Title: Cd177 CD177 antigen in Mus musculus

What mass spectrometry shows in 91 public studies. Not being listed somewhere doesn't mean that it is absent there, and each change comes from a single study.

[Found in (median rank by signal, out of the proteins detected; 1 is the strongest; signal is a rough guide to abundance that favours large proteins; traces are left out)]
- bone marrow neutrophils  #25 of 3700 (4 studies, 23 to 53)
- femur  #82 of 6200 (1 study)
- forearm bone  #93 of 6400 (1 study)
- lung neutrophils  #76 of 4000 (2 studies, 59 to 94)
- calvaria  #86 of 4600 (1 study)
- pelvis  #100 of 6100 (1 study)
- Hoxb8-derived neutrophils  #96 of 3900 (1 study)
- monocytic MDSCs  #95 of 1900 (1 study)
- synovial fluid  #100 of 2000 (1 study)
- blood myeloid cells  #200 of 6000 (1 study)
- bone marrow  #140 of 2600 (5 studies, 92 to 550)
- lineage-negative bone marrow cells  #180 of 4000 (1 study)
- bone marrow myeloid cells  #51 of 300 (1 study)
- myeloid-derived suppressor cells  #69 of 340 (1 study)
- stomach  #370 of 7700 (1 study)
- colon epithelium (Mus musculus with Citrobacter rodentium)  #480 of 6300 (1 study)
- feces (microbial community with Mus musculus)  #190 of 750 (1 study)
- kidney abscess (Mus musculus with Staphylococcus aureus)  #390 of 2100 (1 study)
- saliva  #530 of 2700 (1 study)
- intestinal epithelial cells  #1000 of 7300 (1 study)
- colon epithelial cells  #1000 of 5800 (4 studies, 860 to 1200)
- preosteoclasts  #1000 of 5600 (1 study)
- urine  #360 of 580 (1 study)
- dendritic cells  #350 of 560 (1 study)
- blood plasma  #490 of 740 (2 studies, 280 to 700)
- cecal submucosal edema  #830 of 2100 (1 study)
- abscess interface (Mus musculus with Staphylococcus aureus)  #950 of 2200 (1 study)
- colon (Mus musculus with Citrobacter rodentium)  #1400 of 4700 (1 study)
- AML cells  #1500 of 5600 (1 study)
- bone marrow monocytes  #1500 of 4100 (1 study)
- bronchoalveolar lavage fluid  #1000 of 1900 (2 studies, 220 to 1900)
- colonic mucus  #960 of 1500 (1 study)
- colon  #2000 of 5700 (6 studies, 900 to 2500)
- intestinal crypts  #1700 of 4100 (1 study)
- lung  #2200 of 6300 (13 studies, middle half 1700 to 3500)
- splenic red pulp macrophages  #2200 of 6400 (1 study)
- microglia  #2500 of 8000 (2 studies, 1100 to 3900)
- leukemia stem cells  #2300 of 6100 (2 studies, 520 to 4000)
- spleen  #2700 of 7000 (10 studies, middle half 2000 to 3400)
- bone marrow-derived macrophages  #2300 of 4900 (2 studies, 560 to 4000)
- bone marrow-derived dendritic cells  #2200 of 3200 (1 study)
- bone marrow inflammatory monocytes  #3400 of 6700 (1 study)
- proximal colon  #3500 of 5900 (1 study)
- liver  #4000 of 7300 (2 studies, 2100 to 5900)
- brain endothelial cells  #3600 of 5500 (1 study)
- distal colon  #3800 of 6000 (1 study)
- CD4+ T cells  #4200 of 7100 (1 study)
- spinal cord macrophages  #5700 of 8400 (1 study)

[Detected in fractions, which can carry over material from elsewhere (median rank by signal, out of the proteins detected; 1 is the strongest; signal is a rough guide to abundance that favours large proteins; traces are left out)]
- bone marrow neutrophils, neutrophil extracellular traps  #160 of 4600 (1 study)
- bone marrow neutrophils, neutrophil extracellular traps (Mus musculus with SFTS virus)  #200 of 4200 (1 study)
- bone marrow, membranes  #520 of 8500 (1 study)
- spleen, integral membranes  #330 of 2200 (1 study)
- lung, integral membranes  #380 of 2200 (1 study)
- lung, extracellular vesicles  #550 of 2600 (1 study)
- bone marrow, cytoplasm  #2200 of 7300 (1 study)

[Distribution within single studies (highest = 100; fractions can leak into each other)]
- bone marrow 100, lung 18, spleen 11

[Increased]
- bronchoalveolar lavage fluid of mice; LPS (48 h) vs unchallenged, wild type mice: 8.6x
- bronchoalveolar lavage fluid of mice; LPS (48 h) vs unchallenged, mannose receptor knockout mice: 12x
- EpCAM+ colonic epithelial cells sorted from distal colon of C57BL/6 mice; wild-type C. rodentium-attached cells (6 dpi) vs uninfected: 3.5x (n=3)
- EpCAM+ colonic epithelial cells sorted from distal colon of C57BL/6 mice; CRM12 C. rodentium-attached cells (6 dpi) vs uninfected: 3x (n=3)
- distal colon of mice; treated vs untreated: 1.9x (n=8)
- forepaws of mice; RDEB vs wild type, 3-4 weeks old: quantified only in RDEB 4 wk (n=3)
- neutrophils differentiated from mouse Hoxb8 cells for 4 days vs mouse Hoxb8 cell-derived progenitors, before differentiation; day 4 neutrophils vs day 0 progenitors, control cells: quantified only in d4 control (n=3)
- intestinal epithelial cells isolated from the colon of mice; wild-type Citrobacter rodentium infection vs uninfected: 3.9x (n=2)
- intestinal epithelial cells isolated from the colon of mice; infection with Citrobacter rodentium lacking Map and EspF vs uninfected: 2.3x (n=2)
- kidney of male mice; ischemia-reperfusion injury vs sham, both on control diet: quantified only in IRI control diet (n=3)
- Lin-negative leukemia stem cells sorted from spleens of leukemic mice; Slc6a6 (TauT) knockout vs wild type: 4.5x (n=5)
- livers of adult female mice after 24 h fasting; hepatocyte Tsc1 knockout with RagA GTP vs wild type: 2.5x (n=4)
- lung of adult male C57BL/6 mice; LPS vs saline control: 5x (n=3)
- lung of adult male C57BL/6 mice; LPS plus insulin vs saline control: 4.5x (n=3)
- lungs of adult female Balb/c mice; 4T1 tumor-bearing sham-irradiated vs non-tumor-bearing control: 24x (n=4)
- purified monocytic myeloid-derived suppressor cells differentiated ex vivo from bone marrow of C57BL/6 mice vs ex vivo differentiated bone marrow-derived myeloid cells of C57BL/6 mice cultured in B16F0-MCSF conditioned medium; monocytic MDSC vs TAM: 10x (n=3)
- proximal colon of mice; treated vs untreated: 2.4x (n=8)

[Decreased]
- membrane fraction of bone marrow cells from INR leukemic mice co-cultured with bone marrow endothelial cells; Compound 27 Elovl1 inhibitor (7 days) vs vehicle: 1.6x (n=3)
- EpCAM+ colonic epithelial cells sorted from distal colon of C57BL/6 mice; C. rodentium-attached vs non-attached cells, wild-type infection at 6 dpi: 2.8x (n=3)
- EpCAM+ colonic epithelial cells sorted from distal colon of C57BL/6 mice; C. rodentium-attached vs non-attached cells, CRM12 infection at 6 dpi: 2.1x (n=3)
- kidney of male mice; methionine-deprived diet vs control diet, both after ischemia-reperfusion injury: 2.7x (n=3)
- back skin of adult mice; zileuton vs vehicle gel, both with imiquimod: 5.4x (n=6)
- back skin of adult mice; cligosiban vs vehicle gel, both with imiquimod: 8.5x (n=6)
- back skin of adult mice; anti-IL-17RA antibody vs vehicle gel, both with imiquimod: 9.4x (n=6)

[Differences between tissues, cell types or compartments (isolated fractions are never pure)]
- Mus musculus bone marrow monocytes; CD11b-high vs CD11b-low precursors, both from control mice: 2.6x higher (n=4)
- Mus musculus; abscess vs cortex, 4 days post infection: quantified only in Abscess 4 dpi (n=3)
- Mus musculus nuclear extract; lung vs liver, ZT7: quantified only in Lung ZT7 (n=3)